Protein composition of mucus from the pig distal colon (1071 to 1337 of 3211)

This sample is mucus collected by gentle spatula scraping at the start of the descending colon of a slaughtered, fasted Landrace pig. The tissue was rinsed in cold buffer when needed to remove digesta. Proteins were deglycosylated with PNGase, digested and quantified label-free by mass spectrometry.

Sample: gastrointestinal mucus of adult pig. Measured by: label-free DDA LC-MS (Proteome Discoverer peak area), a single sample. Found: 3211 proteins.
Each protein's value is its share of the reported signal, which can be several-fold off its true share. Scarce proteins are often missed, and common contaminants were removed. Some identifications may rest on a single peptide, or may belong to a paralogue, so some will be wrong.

1071. PSMA6, Uncharacterized protein  88 ppm
1072. ATP2B1, Calcium-transporting ATPase  88 ppm
1073. DDX6, DEAD (Asp-Glu-Ala-Asp) box helicase 6  88 ppm
1074. ME2, Malic enzyme 2  88 ppm
1075. SURF1, SURF1-like protein  88 ppm
1076. ERGIC1, Endoplasmic reticulum-golgi intermediate compartment 1  87 ppm
1077. IPO5, Uncharacterized protein  87 ppm
1078. SLC5A10, Phosphoribosyl pyrophosphate synthase-associated protein 2 isoform 1  87 ppm
1079. LOC100153139, HLA class II histocompatibility antigen, DRB1-4 beta chain isoform X2  87 ppm
1080. MCU, Mitochondrial calcium uniporter  87 ppm
1081. EIF3I, Eukaryotic translation initiation factor 3 subunit I  87 ppm
1082. UQCRQ, Ubiquinol-cytochrome c reductase complex III subunit VII  87 ppm
1083. ACP1, Low molecular weight phosphotyrosine protein phosphatase  87 ppm
1084. YARS, Tyrosine--tRNA ligase  87 ppm
1085. ESYT1, Extended synaptotagmin 1  86 ppm
1086. RBM25, RNA binding motif protein 25  86 ppm
1087. ATP2B4, Calcium-transporting ATPase  86 ppm
1088. ACAA1, 3-ketoacyl-CoA thiolase, peroxisomal isoform X1  86 ppm
1089. SCARB2, Scavenger receptor class B member 2  86 ppm
1090. MYO1E, Myosin IE  86 ppm
1091. DECR1, Uncharacterized protein  86 ppm
1092. ITGB4, Integrin subunit beta 4  86 ppm
1093. MAPK1, Mitogen-activated protein kinase  85 ppm
1094. PSMD7, Proteasome 26S subunit, non-ATPase 7  85 ppm
1095. AK3, Adenylate kinase 3  85 ppm
1096. A0A075B7J0, Ig-like domain-containing protein  85 ppm
1097. SRP68, Signal recognition particle 68  85 ppm
1098. SYNCRIP, Synaptotagmin binding cytoplasmic RNA interacting protein  84 ppm
1099. CPT2, Carn_acyltransf domain-containing protein  84 ppm
1100. SPTB, Spectrin beta, erythrocytic  84 ppm
1101. SCIN, Adseverin  84 ppm
1102. ITPR3, Inositol 1,4,5-trisphosphate receptor type 3  84 ppm
1103. CAB39L, Calcium binding protein 39 like  84 ppm
1104. LMF2, Lipase maturation factor  84 ppm
1105. SLC44A1, Solute carrier family 44 member 1  84 ppm
1106. HP1BP3, Heterochromatin protein 1 binding protein 3  84 ppm
1107. SLC12A2, Solute carrier family 12 member 2  84 ppm
1108. SYPL1, Synaptophysin like 1  84 ppm
1109. VPS4A, Uncharacterized protein  84 ppm
1110. PLGRKT, Plasminogen receptor with a C-terminal lysine  83 ppm
1111. TMX1, Thioredoxin-related transmembrane protein 1  83 ppm
1112. SNX9, Sorting nexin  83 ppm
1113. MTARC2, Mitochondrial amidoxime reducing component 2  82 ppm
1114. ACOT4, Acyl-CoA thioesterase 4  82 ppm
1115. RBM3, Uncharacterized protein  82 ppm
1116. MMUT, Methylmalonyl-CoA mutase, mitochondrial  82 ppm
1117. ASL, Uncharacterized protein  82 ppm
1118. MTX1, Metaxin-1  82 ppm
1119. LSM3, U6 snRNA-associated Sm-like protein LSm3  81 ppm
1120. HSPH1, Heat shock protein 105 kDa isoform 1  81 ppm
1121. SH3GLB1, SH3 domain containing GRB2 like, endophilin B1  81 ppm
1122. NUCB2, Uncharacterized protein  81 ppm
1123. RAB5A, Ras-related protein Rab-5A  81 ppm
1124. TNPO1, Transportin 1  81 ppm
1125. TMED3, Transmembrane p24 trafficking protein 3  80 ppm
1126. GALNT8, Polypeptide N-acetylgalactosaminyltransferase  80 ppm
1127. TBRG4, FAST kinase domain-containing protein 4  80 ppm
1128. NSDHL, NAD(P) dependent steroid dehydrogenase-like  80 ppm
1129. ADRM1, Adhesion regulating molecule 1  79 ppm
1130. SERPINA1, Alpha-1-antitrypsin  79 ppm
1131. ALDH1A3, Aldehyde dehydrogenase 1 family member A3  79 ppm
1132. GAMT, Guanidinoacetate N-methyltransferase  79 ppm
1133. ARPC3, Actin-related protein 2/3 complex subunit 3  79 ppm
1134. CSNK2B, Casein kinase II subunit beta  79 ppm
1135. PTPA, Serine/threonine-protein phosphatase 2A activator  78 ppm
1136. PSMD12, 26S proteasome non-ATPase regulatory subunit 12  78 ppm
1137. HNMT, Histamine N-methyltransferase isoform 1  78 ppm
1138. UBE2D3, Ubiquitin-conjugating enzyme E2 D3 isoform 1  78 ppm
1139. SNAP23, Synaptosomal-associated protein  78 ppm
1140. ITGA6, Integrin subunit alpha 6  78 ppm
1141. SNRNP200, Small nuclear ribonucleoprotein U5 subunit 200  78 ppm
1142. NUP50, Nucleoporin 50  78 ppm
1143. RNF123, Ring finger protein 123  78 ppm
1144. UBQLN2, Ubiquilin 2  78 ppm
1145. SCO1, SCO cytochrome c oxidase assembly protein 1  78 ppm
1146. EIF3H, Eukaryotic translation initiation factor 3 subunit H  78 ppm
1147. ASPH, Aspartate beta-hydroxylase  77 ppm
1148. RBM12, Uncharacterized protein  77 ppm
1149. GOLGB1, Golgin B1  76 ppm
1150. TRIM3, Tripartite motif containing 3  76 ppm
1151. NAXE, NAD(P)H-hydrate epimerase  76 ppm
1152. G3BP2, G3BP stress granule assembly factor 2  76 ppm
1153. NCSTN, Nicastrin  76 ppm
1154. CAMK2G, Calcium/calmodulin dependent protein kinase II gamma  76 ppm
1155. SLC25A12, Solute carrier family 25 member 12  75 ppm
1156. CTH, Cystathionine gamma-lyase  75 ppm
1157. ILVBL, Acetolactate synthase-like protein isoform X2  75 ppm
1158. FETUB, Fetuin B  75 ppm
1159. UPF1, UPF1 RNA helicase and ATPase  75 ppm
1160. GMFG, Glia maturation factor  75 ppm
1161. CPOX, Uncharacterized protein  75 ppm
1162. STUB1, STIP1 homology and U-box containing protein 1  75 ppm
1163. PRKCD, Protein kinase C delta type  75 ppm
1164. KLC4, Kinesin light chain 4  75 ppm
1165. HPRT1, Hypoxanthine-guanine phosphoribosyltransferase  74 ppm
1166. EFTUD2, Elongation factor Tu GTP binding domain containing 2  74 ppm
1167. TAP2, Uncharacterized protein  74 ppm
1168. PSEN1, Presenilin  74 ppm
1169. MT-ATP6, ATP synthase F(0) complex subunit a  74 ppm
1170. KIF5B, Kinesin-like protein  74 ppm
1171. SPCS2, Signal peptidase complex subunit 2  74 ppm
1172. LSS, Terpene cyclase/mutase family member  74 ppm
1173. HPCAL1, Hippocalcin-like protein 1  74 ppm
1174. B3GNT7, Hexosyltransferase  74 ppm
1175. TBL1XR1, F-box-like/WD repeat-containing protein TBL1XR1 isoform 1  74 ppm
1176. SEC23IP, SEC23 interacting protein  74 ppm
1177. CLINT1, Clathrin interactor 1  73 ppm
1178. MRPL30, 39S ribosomal protein L30, mitochondrial  73 ppm
1179. SEC11A, SEC11 homolog A, signal peptidase complex subunit  73 ppm
1180. PPP2R5D, Protein phosphatase 2 regulatory subunit B'delta  73 ppm
1181. SDF4, Stromal cell derived factor 4  73 ppm
1182. SWAP70, Switching B cell complex subunit SWAP70  73 ppm
1183. ABCC3, ATP binding cassette subfamily C member 3  72 ppm
1184. EIF4H, Uncharacterized protein  72 ppm
1185. STXBP2, Syntaxin-binding protein 2  72 ppm
1186. PPP6C, Serine/threonine-protein phosphatase  72 ppm
1187. GALK2, Galactokinase 2  72 ppm
1188. AGK, Acylglycerol kinase  72 ppm
1189. DHX15, Pre-mRNA-splicing factor ATP-dependent RNA helicase DHX15  72 ppm
1190. FAM162A, Family with sequence similarity 162 member A  71 ppm
1191. TRIM25, Tripartite motif containing 25  71 ppm
1192. FN1, Fibronectin 1  71 ppm
1193. TPT1, Translationally-controlled tumor protein  71 ppm
1194. FER1L6, Fer-1 like family member 6  71 ppm
1195. FGA, Fibrinogen alpha chain  71 ppm
1196. RAB27B, RAB27B, member RAS oncogene family  70 ppm
1197. MGST2, Microsomal glutathione S-transferase 2  70 ppm
1198. DKC1, Uncharacterized protein  70 ppm
1199. AP3D1, AP-3 complex subunit delta-1 isoform 3  70 ppm
1200. RBKS, Ribokinase  70 ppm
1201. DEK, DEK proto-oncogene  70 ppm
1202. CPPED1, Serine/threonine-protein phosphatase CPPED1  69 ppm
1203. ANO10, Anoctamin  69 ppm
1204. B4GALT5, Beta-1,4-galactosyltransferase 5  69 ppm
1205. SCP2, Uncharacterized protein  69 ppm
1206. IQGAP3, IQ motif containing GTPase activating protein 3  69 ppm
1207. FHL1, Four and a half LIM domains 1  69 ppm
1208. PRMT5, Protein arginine N-methyltransferase 5  69 ppm
1209. LSM2, U6 snRNA-associated Sm-like protein LSm2  69 ppm
1210. LOC100513346, Coronin  69 ppm
1211. CD151, CD151 molecule (Raph blood group)  69 ppm
1212. TRADD, TNFRSF1A associated via death domain  69 ppm
1213. GIPC2, GIPC PDZ domain containing family member 2  68 ppm
1214. EDF1, Endothelial differentiation related factor 1  68 ppm
1215. MFSD10, Major facilitator superfamily domain containing 10  68 ppm
1216. RPIA, Ribose-5-phosphate isomerase  68 ppm
1217. RPS24, Uncharacterized protein  68 ppm
1218. ANPEP, Aminopeptidase  68 ppm
1219. MAGT1, Magnesium transporter 1  68 ppm
1220. CYFIP2, Cytoplasmic FMR1-interacting protein  68 ppm
1221. LPCAT1, Lysophosphatidylcholine acyltransferase 1  68 ppm
1222. HAGH, Uncharacterized protein  68 ppm
1223. SEPTIN11, Septin 11  68 ppm
1224. KIF1BP, KIF1 binding protein  68 ppm
1225. GCN1, GCN1 activator of EIF2AK4  68 ppm
1226. NT5E, 5'-nucleotidase ecto  67 ppm
1227. CNNM4, Cyclin and CBS domain divalent metal cation transport mediator 4  67 ppm
1228. AHSA1, Activator of HSP90 ATPase activity 1  67 ppm
1229. FBP2, Uncharacterized protein  67 ppm
1230. TM9SF2, Transmembrane 9 superfamily member  67 ppm
1231. SFXN1, Sideroflexin-1  67 ppm
1232. ETFDH, Electron transfer flavoprotein-ubiquinone oxidoreductase, mitochondrial  67 ppm
1233. TSFM, Ts translation elongation factor, mitochondrial  66 ppm
1234. FLII, FLII actin remodeling protein  66 ppm
1235. PLEKHA6, Pleckstrin homology domain containing A6  66 ppm
1236. HDAC1, Histone deacetylase 1  66 ppm
1237. HDAC2, Histone deacetylase 2  66 ppm
1238. B3GALT5, Hexosyltransferase  66 ppm
1239. A0A287A2E2, Methyltransf_11 domain-containing protein  66 ppm
1240. FTL, Ferritin light chain  66 ppm
1241. PNN, Uncharacterized protein  66 ppm
1242. VKORC1, Vitamin K epoxide reductase complex subunit 1  66 ppm
1243. HCK, HCK proto-oncogene, Src family tyrosine kinase  66 ppm
1244. LOC100522130, Fumarylacetoacetase-like C-terminal domain-containing protein  66 ppm
1245. CYGB, GLOBIN domain-containing protein  65 ppm
1246. ACBD3, ACB domain-containing protein  65 ppm
1247. PZP, Uncharacterized protein  65 ppm
1248. ITPA, Inosine triphosphatase  65 ppm
1249. XPO1, Exportin 1  65 ppm
1250. TAP1, Transporter 1, ATP binding cassette subfamily B member  65 ppm
1251. PCCA, Propionyl-CoA carboxylase alpha chain, mitochondrial  65 ppm
1252. ADH1C, Uncharacterized protein  64 ppm
1253. USP14, Ubiquitin specific peptidase 14  64 ppm
1254. WDR55, WD repeat-containing protein 55  64 ppm
1255. PRXL2A, Peroxiredoxin like 2A  64 ppm
1256. PLPBP, Pyridoxal phosphate homeostasis protein  64 ppm
1257. EIF2S3, Eukaryotic translation initiation factor 2 subunit 3  64 ppm
1258. BPNT2, Golgi-resident adenosine 3',5'-bisphosphate 3'-phosphatase  63 ppm
1259. SPTBN2, Spectrin beta chain, non-erythrocytic 2 isoform X2  63 ppm
1260. MOGS, Mannosyl-oligosaccharide glucosidase  63 ppm
1261. CBS, Uncharacterized protein  63 ppm
1262. UBQLN1, Ubiquilin 1  63 ppm
1263. PRPS1, Uncharacterized protein  63 ppm
1264. NSUN2, NOP2/Sun RNA methyltransferase 2  63 ppm
1265. UGT2A3, UDP-glucuronosyltransferase  62 ppm
1266. CAMK2D, Calcium/calmodulin-dependent protein kinase type II subunit delta  62 ppm
1267. CALML4, Uncharacterized protein  62 ppm
1268. ATP6V1H, V-type proton ATPase subunit H  62 ppm
1269. MRPS12, 28S ribosomal protein S12, mitochondrial  62 ppm
1270. ACSL5, Acyl-CoA synthetase long chain family member 5  62 ppm
1271. TMEM87A, Transmembrane protein 87A  62 ppm
1272. DNAJB1, J domain-containing protein  62 ppm
1273. SLC30A7, Uncharacterized protein  62 ppm
1274. UBE2V1, Uncharacterized protein  62 ppm
1275. FUNDC2, FUN14 domain-containing protein 2  61 ppm
1276. HP, Haptoglobin  61 ppm
1277. RPS6KA1, Ribosomal protein S6 kinase  61 ppm
1278. APOE, Apolipoprotein E  61 ppm
1279. PSMD1, 26S proteasome non-ATPase regulatory subunit 1  61 ppm
1280. LYN, Tyrosine-protein kinase  61 ppm
1281. CLPP, ATP-dependent Clp protease proteolytic subunit  61 ppm
1282. BCKDHA, 2-oxoisovalerate dehydrogenase subunit alpha  61 ppm
1283. ADD1, Adducin 1  61 ppm
1284. MYO6, Unconventional myosin-VI  60 ppm
1285. CMAS, Cytidine monophosphate N-acetylneuraminic acid synthetase  60 ppm
1286. EPS8L2, EPS8 like 2  60 ppm
1287. FABP4, Fatty acid-binding protein, adipocyte  60 ppm
1288. SUPV3L1, Suv3 like RNA helicase  60 ppm
1289. BPHL, Uncharacterized protein  60 ppm
1290. TIPRL, TOR signaling pathway regulator  60 ppm
1291. CTSZ, Cathepsin Z  60 ppm
1292. ATP5PF, ATP synthase peripheral stalk subunit F6, mitochondrial  60 ppm
1293. TAF15, Uncharacterized protein  60 ppm
1294. SPCS3, Signal peptidase complex subunit 3  60 ppm
1295. SLC35A2, Solute carrier family 35 member A2  59 ppm
1296. PSMC4, Proteasome 26S subunit, ATPase 4  59 ppm
1297. YKT6, Uncharacterized protein  59 ppm
1298. CDIPT, CDP-diacylglycerol--inositol 3-phosphatidyltransferase  59 ppm
1299. GRIPAP1, GRIP1 associated protein 1  59 ppm
1300. MANF, Uncharacterized protein  59 ppm
1301. CCT7, T-complex protein 1 subunit eta  59 ppm
1302. CRP, Pentaxin  59 ppm
1303. ADSS2, Adenylosuccinate synthetase isozyme 2  59 ppm
1304. TIMM44, Mitochondrial import inner membrane translocase subunit TIM44  59 ppm
1305. A0A287BJW3, Uncharacterized protein  58 ppm
1306. MIA3, MIA SH3 domain ER export factor 3  58 ppm
1307. BLVRA, Biliverdin reductase A  58 ppm
1308. GNAI1, G protein subunit alpha i1  58 ppm
1309. RANBP6, RAN binding protein 6  58 ppm
1310. SH3GLB2, SH3 domain containing GRB2 like, endophilin B2  58 ppm
1311. COMT, Catechol O-methyltransferase  58 ppm
1312. PYCR1, Pyrroline-5-carboxylate reductase  58 ppm
1313. SCFD1, Sec1 family domain containing 1  58 ppm
1314. SRC, Tyrosine-protein kinase  58 ppm
1315. C4A, Uncharacterized protein  58 ppm
1316. GPD1L, Glycerol-3-phosphate dehydrogenase  57 ppm
1317. EHD1, EH domain containing 1  57 ppm
1318. SUN1, Sad1 and UNC84 domain containing 1  57 ppm
1319. EPS8L3, EPS8 like 3  57 ppm
1320. PFDN5, Prefoldin subunit 5  57 ppm
1321. HK2, Hexokinase-2  57 ppm
1322. RAB27A, Ras-related protein Rab-27A  57 ppm
1323. SEC24D, SEC24 homolog D, COPII coat complex component  57 ppm
1324. SLC35B2, Solute carrier family 35 member B2  57 ppm
1325. PURA, Purine rich element binding protein A  56 ppm
1326. GOLPH3, Golgi phosphoprotein 3  56 ppm
1327. BABAM2, BRISC and BRCA1 A complex member 2  56 ppm
1328. DNAJB11, DnaJ homolog subfamily B member 11  56 ppm
1329. CAPN5, Calpain 5  56 ppm
1330. SEPTIN8, Septin 8  56 ppm
1331. SLC26A3, Solute carrier family 26 member 3  56 ppm
1332. SHMT2, Serine hydroxymethyltransferase 2  56 ppm
1333. UQCRFS1, Cytochrome b-c1 complex subunit Rieske, mitochondrial  56 ppm
1334. C19orf10, Myeloid derived growth factor  56 ppm
1335. CORO2A, Coronin  55 ppm
1336. PSMC6, Proteasome 26S subunit, ATPase 6  55 ppm
1337. FKBP4, Uncharacterized protein  55 ppm